## Cricetulus griseus Pcna, Proliferating cell nuclear antigen [G3H412]

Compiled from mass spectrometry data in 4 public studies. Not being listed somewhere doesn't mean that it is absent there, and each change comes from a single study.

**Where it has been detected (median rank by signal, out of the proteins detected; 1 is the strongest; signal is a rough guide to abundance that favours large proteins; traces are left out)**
V79 cells | rank 49 of 2200 (1 study)
CHO cells | rank 76 of 1100 (1 study)
CHO-K1 cells | rank 160 of 700 (2 studies, 67 to 250)

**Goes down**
concentrated feed (hyperosmolality) vs control medium addition, day 6 [CHO DP-12 cells in fed-batch suspension culture, day 6]: 1.5x (n=4)
concentrated feed (hyperosmolality) vs control medium addition, day 8 [CHO DP-12 cells in fed-batch suspension culture, day 8]: 1.8x (n=4)

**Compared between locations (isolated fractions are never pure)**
small extracellular vesicles vs microvesicles, late death phase [Cricetulus griseus CHO-K1 cells]: quantified only in EV late death (n=2)